ispF 2-C-methyl-D-erythritol 2,4-cyclodiphosphate synthase, Escherichia coli

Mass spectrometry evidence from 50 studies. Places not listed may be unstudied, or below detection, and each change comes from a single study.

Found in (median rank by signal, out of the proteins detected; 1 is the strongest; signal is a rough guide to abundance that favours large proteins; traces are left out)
- biofilm	#860 of 2100 (2 studies, 680 to 1100)
- cultured cells	#850 of 1800 (44 studies, middle half 700 to 1000)
- cultured cells (Escherichia coli with Eggerthella lenta)	#870 of 1300 (1 study)
- cultured cells (Escherichia coli with Escherichia virus T7)	#1300 of 2700 (1 study)
- cultured cells (Escherichia coli with Escherichia phage hildybeyeler)	#1200 of 2400 (1 study)

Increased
- uropathogenic Escherichia coli CFT073 cells grown in MOPS glucose minimal medium | aerobic vs anaerobic growth, wild type | 2x (n=3)
- Escherichia coli K-12 DH5α cells grown in M9LB medium | exponential phase vs lag phase | 1.4x (n=3)
- Escherichia coli ATCC 25922 grown to early stationary phase in Mueller-Hinton broth | nitroxoline-resistant mutant M7 vs wild type | 1.5x (n=4)
- Escherichia coli BW25113 cells grown in Mueller Hinton broth, exponential phase | tolC ybjP double deletion vs wild type, exponential phase | 1.7x (n=3)
- human SNU-C5 colorectal cancer cells | EPEC-1 TirAA infection (2 h) vs uninfected | 19x (n=2)

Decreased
- Escherichia coli K-12 cells growing in LB | 90 min outgrowth vs stationary phase (0 min) | 9.8x (n=2)